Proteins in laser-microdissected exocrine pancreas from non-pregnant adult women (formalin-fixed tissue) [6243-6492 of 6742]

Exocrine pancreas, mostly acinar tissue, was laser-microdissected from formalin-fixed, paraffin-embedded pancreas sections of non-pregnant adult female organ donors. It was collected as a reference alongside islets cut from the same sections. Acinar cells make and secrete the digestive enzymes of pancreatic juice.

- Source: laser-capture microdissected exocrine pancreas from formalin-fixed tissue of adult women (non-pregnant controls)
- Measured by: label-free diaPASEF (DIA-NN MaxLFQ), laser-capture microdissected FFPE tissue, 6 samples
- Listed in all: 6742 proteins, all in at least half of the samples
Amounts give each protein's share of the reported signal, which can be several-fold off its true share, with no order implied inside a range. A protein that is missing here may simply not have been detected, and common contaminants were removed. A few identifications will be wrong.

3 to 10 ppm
gene	protein
A2ML1	Alpha-2-macroglobulin-like protein 1
ABCC10	ATP-binding cassette sub-family C member 10
ACER3	Alkaline ceramidase 3
ADCY5	Adenylate cyclase type 5
AK6	Adenylate kinase isoenzyme 6
AKTIP	AKT-interacting protein
ANGEL1	Protein angel homolog 1
ANGPTL4	Angiopoietin-related protein 4
ANKH	Mineralization regulator ANKH
ANKRD13D	Ankyrin repeat domain-containing protein 13D
ANKRD27	Ankyrin repeat domain-containing protein 27
ANKRD44	Serine/threonine-protein phosphatase 6 regulatory ankyrin repeat subunit B
AP4B1	AP-4 complex subunit beta-1
AP5B1	AP-5 complex subunit beta-1
AP5Z1	AP-5 complex subunit zeta-1
ARHGAP21	Rho GTPase-activating protein 21
ARHGAP27	Rho GTPase-activating protein 27
ARHGAP4	Rho GTPase-activating protein 4
ARHGEF10	Rho guanine nucleotide exchange factor 10
ARX	Homeobox protein ARX
ATN1	Atrophin-1
ATP11B	Phospholipid-transporting ATPase IF
ATP13A2	Polyamine-transporting ATPase 13A2
BBS1	BBSome complex member BBS1
BIN2	Bridging integrator 2
BRD3	Bromodomain-containing protein 3
BTBD2	BTB/POZ domain-containing protein 2
C1GALT1C1	C1GALT1-specific chaperone 1
C1RL	Complement C1r subcomponent-like protein
C2CD2	C2 domain-containing protein 2
C2orf76	UPF0538 protein C2orf76
C6orf132	Uncharacterized protein C6orf132
CABLES1	CDK5 and ABL1 enzyme substrate 1
CACTIN	Splicing factor Cactin
CAMSAP1	Calmodulin-regulated spectrin-associated protein 1
CASP10	Caspase-10
CASTOR2	Cytosolic arginine sensor for mTORC1 subunit 2
CBX6	Chromobox protein homolog 6
CCDC28A	Coiled-coil domain-containing protein 28A
CCDC61	Centrosomal protein CCDC61
CDH2	Cadherin-2
CDK18	Cyclin-dependent kinase 18
CELF2	CUGBP Elav-like family member 2
CELF3	CUGBP Elav-like family member 3
CEP41	Centrosomal protein of 41 kDa
CFL2	Cofilin-2
CHD6	Chromodomain-helicase-DNA-binding protein 6
CIZ1	Cip1-interacting zinc finger protein
CLDND1	Claudin domain-containing protein 1
COX16	Cytochrome c oxidase assembly protein COX16 homolog, mitochondrial
CR1	Complement receptor type 1
CRY2	Cryptochrome-2
CTIF	CBP80/20-dependent translation initiation factor
CTSH	Pro-cathepsin H
DCP1B	mRNA-decapping enzyme 1B
DENND1A	DENN domain-containing protein 1A
DENND6A	Protein DENND6A
DFFB	DNA fragmentation factor subunit beta
DHPS	Deoxyhypusine synthase
DHX35	Probable ATP-dependent RNA helicase DHX35
DIP2C	Disco-interacting protein 2 homolog C
DNAJA4	DnaJ homolog subfamily A member 4
DOCK5	Dedicator of cytokinesis protein 5
EFEMP1	EGF-containing fibulin-like extracellular matrix protein 1
EGF	Pro-epidermal growth factor
EIF1AD	Probable RNA-binding protein EIF1AD
ELN	Elastin
ELP6	Elongator complex protein 6
EPN3	Epsin-3
ERCC4	DNA repair endonuclease XPF
EVI5L	EVI5-like protein
EXTL3	Exostosin-like 3
FAM118A	Protein FAM118A
FAM200C	Protein FAM200C
FAT1	Protocadherin Fat 1
FBXO30	F-box only protein 30
FBXW8	F-box/WD repeat-containing protein 8
FHIP1B	FHF complex subunit HOOK-interacting protein 1B
FOXO1	Forkhead box protein O1
FPGS	Folylpolyglutamate synthase, mitochondrial
GALNT12	Polypeptide N-acetylgalactosaminyltransferase 12
GBA2	Non-lysosomal glucosylceramidase
GBP2	Guanylate-binding protein 2
GFPT2	Glutamine--fructose-6-phosphate aminotransferase [isomerizing] 2
GK2	Glycerol kinase 2
GPC6	Glypican-6
GPRIN3	G protein-regulated inducer of neurite outgrowth 3
GRAMD1A	Protein Aster-A
GRK3	G protein-coupled receptor kinase 3
GSE1	Genetic suppressor element 1
GSTM4	Glutathione S-transferase Mu 4
GTF2H3	General transcription factor IIH subunit 3
HACL1	2-hydroxyacyl-CoA lyase 1
HERC2	E3 ubiquitin-protein ligase HERC2
HIRA	Protein HIRA
HMCES	Abasic site processing protein HMCES
HNF1A	Hepatocyte nuclear factor 1-alpha
IFT70A	Intraflagellar transport protein 70A
IGFBP5	Insulin-like growth factor-binding protein 5
IGHV5-51	Immunoglobulin heavy variable 5-51
ING1	Inhibitor of growth protein 1
ITPKC	Inositol-trisphosphate 3-kinase C
ITPRIPL2	Inositol 1,4,5-trisphosphate receptor-interacting protein-like 2
KATNB1	Katanin p80 WD40 repeat-containing subunit B1
KBTBD7	Kelch repeat and BTB domain-containing protein 7
KDM5C	Lysine-specific demethylase 5C
KIF1B	Kinesin-like protein KIF1B
KIFC3	Kinesin-like protein KIFC3
KLK11	Kallikrein-11
KRI1	Protein KRI1 homolog
KRIT1	Krev interaction trapped protein 1
KXD1	KxDL motif-containing protein 1
LEFTY2	Left-right determination factor 2
LRRC8E	Volume-regulated anion channel subunit LRRC8E
LYSMD1	LysM and putative peptidoglycan-binding domain-containing protein 1
LZTS3	Leucine zipper putative tumor suppressor 3
MAGEH1	Melanoma-associated antigen H1
MAP3K6	Mitogen-activated protein kinase kinase kinase 6
MAPKAP1	Target of rapamycin complex 2 subunit MAPKAP1
MARK1	Serine/threonine-protein kinase MARK1
MCM2	DNA replication licensing factor MCM2
MED16	Mediator of RNA polymerase II transcription subunit 16
MED6	Mediator of RNA polymerase II transcription subunit 6
MED8	Mediator of RNA polymerase II transcription subunit 8
METTL15	12S rRNA N(4)-cytidine methyltransferase METTL15
MGLL	Monoglyceride lipase
MIB1	E3 ubiquitin-protein ligase MIB1
MICOS10	MICOS complex subunit MIC10
MORF4L1	Mortality factor 4-like protein 1
MPDZ	Multiple PDZ domain protein
MPZ	Myelin protein P0
MRPL20	Large ribosomal subunit protein bL20m
MRTFA	Myocardin-related transcription factor A
MTMR10	Myotubularin-related protein 10
MTO1	5-taurinomethyluridine-[tRNA] synthase subunit MTO1, mitochondrial
MTRF1L	Peptide chain release factor 1-like, mitochondrial
MYO1G	Unconventional myosin-Ig
MYO7A	Unconventional myosin-VIIa
MYZAP	Myocardial zonula adherens protein
NANP	N-acylneuraminate-9-phosphatase
NCF1B/NCF1	Putative neutrophil cytosol factor 1B
NCOA6	Nuclear receptor coactivator 6
NEDD4	E3 ubiquitin-protein ligase NEDD4
NEIL2	Endonuclease 8-like 2
NKIRAS1	NF-kappa-B inhibitor-interacting Ras-like protein 1
NLRP2	NACHT, LRR and PYD domains-containing protein 2
NOVA2	RNA-binding protein Nova-2
NR2C2	Nuclear receptor subfamily 2 group C member 2
NSA2	Ribosome biogenesis protein NSA2 homolog
NSD3	Histone-lysine N-methyltransferase NSD3
NSMAF	Protein FAN
NUDT4B	Diphosphoinositol polyphosphate phosphohydrolase NUDT4B
OGFOD1	Prolyl 3-hydroxylase OGFOD1
OSGEPL1	tRNA N6-adenosine threonylcarbamoyltransferase, mitochondrial
PAN2	PAN2-PAN3 deadenylation complex catalytic subunit PAN2
PATJ	InaD-like protein
PAXIP1	PAX-interacting protein 1
PDCD2	Programmed cell death protein 2
PDCD2L	Programmed cell death protein 2-like
PDE3B	cGMP-inhibited 3',5'-cyclic phosphodiesterase 3B
PDX1	Pancreas/duodenum homeobox protein 1
PECR	Peroxisomal trans-2-enoyl-CoA reductase
PEX1	Peroxisomal ATPase PEX1
PHACTR2	Phosphatase and actin regulator 2
PIAS1	E3 SUMO-protein ligase PIAS1
PIGG	GPI ethanolamine phosphate transferase 2, catalytic subunit
PIGQ	Phosphatidylinositol N-acetylglucosaminyltransferase subunit Q
PIGR	Polymeric immunoglobulin receptor
PIK3C2B	Phosphatidylinositol 4-phosphate 3-kinase C2 domain-containing subunit beta
PLA2G15	Lysosomal phospholipase A and acyltransferase
PLIN2	Perilipin-2
PLXNA1	Plexin-A1
PMM1	Phosphomannomutase 1
PON3	Serum paraoxonase/lactonase 3
PPP1R11	E3 ubiquitin-protein ligase PPP1R11
PPP1R37	Protein phosphatase 1 regulatory subunit 37
PPT2	Lysosomal thioesterase PPT2
PRDM10	PR domain zinc finger protein 10
PRKAR1B	cAMP-dependent protein kinase type I-beta regulatory subunit
PRKCB	Protein kinase C beta type
PRMT2	Protein arginine N-methyltransferase 2
PROS1	Vitamin K-dependent protein S
PRPF40B	Pre-mRNA-processing factor 40 homolog B
PRSS8	Prostasin
PTK6	Protein-tyrosine kinase 6
RAB11FIP5	Rab11 family-interacting protein 5
RABEPK	Rab9 effector protein with kelch motifs
RAPGEF2	Rap guanine nucleotide exchange factor 2
RBP7	Retinoid-binding protein 7
REPIN1	DNA-binding protein REPIN1
RIC8B	Chaperone Ric-8B
RILP	Rab-interacting lysosomal protein
RPP40	Ribonuclease P protein subunit p40
RRM1	Ribonucleoside-diphosphate reductase large subunit
RUNDC3A	RUN domain-containing protein 3A
SBF2	Myotubularin-related protein 13
SCAF1	Splicing factor, arginine/serine-rich 19
SERPINA10	Protein Z-dependent protease inhibitor
SERPINF2	Alpha-2-antiplasmin
SFT2D2	Vesicle transport protein SFT2B
SGSM1	Small G protein signaling modulator 1
SGTB	Small glutamine-rich tetratricopeptide repeat-containing protein beta
SHROOM3	Protein Shroom3
SIK2	Serine/threonine-protein kinase SIK2
SIRPB1	Signal-regulatory protein beta-1 isoform 3
SLC4A7	Sodium bicarbonate cotransporter 3
SLFN11	Schlafen family member 11
SMARCAD1	SWI/SNF-related matrix-associated actin-dependent regulator of chromatin subfamily A containing DEAD/H box 1
SMARCD3	SWI/SNF-related matrix-associated actin-dependent regulator of chromatin subfamily D member 3
SMIM7	Small integral membrane protein 7
SMOC1	SPARC-related modular calcium-binding protein 1
SMPD2	Sphingomyelin phosphodiesterase 2
SP3	Transcription factor Sp3
SPG11	Spatacsin
SPHK2	Sphingosine kinase 2
SPP1	Osteopontin
STARD5	StAR-related lipid transfer protein 5
SYN2	Synapsin-2
TAB3	TGF-beta-activated kinase 1 and MAP3K7-binding protein 3
TANC2	Protein TANC2
TBC1D20	TBC1 domain family member 20
TBP	TATA-box-binding protein
TBPL1	TATA box-binding protein-like 1
TCF12	Transcription factor 12
THAP12	52 kDa repressor of the inhibitor of the protein kinase
TMEM161A	Transmembrane protein 161A
TMEM186	Transmembrane protein 186
TMEM256	Transmembrane protein 256
TPST1	Protein-tyrosine sulfotransferase 1
TYW1	S-adenosyl-L-methionine-dependent tRNA 4-demethylwyosine synthase TYW1
UBN2	Ubinuclein-2
UGT1A3	UDP-glucuronosyltransferase 1A3
UNC119	Protein unc-119 homolog A
URGCP	Up-regulator of cell proliferation
USF1	Upstream stimulatory factor 1
USP32	Ubiquitin carboxyl-terminal hydrolase 32
VAT1L	Synaptic vesicle membrane protein VAT-1 homolog-like
VLDLR	Very low-density lipoprotein receptor
WAS	Actin nucleation-promoting factor WAS
WDR19	WD repeat-containing protein 19
WDR47	WD repeat-containing protein 47
WWC3	Protein WWC3
XPO6	Exportin-6
ZBED1	E3 SUMO-protein ligase ZBED1
ZDHHC21	Palmitoyltransferase ZDHHC21
ZG16	Zymogen granule membrane protein 16
ZNF451	E3 SUMO-protein ligase ZNF451
ZNF579	Zinc finger protein 579
ZNF593	Zinc finger protein 593
ZNF768	Zinc finger protein 768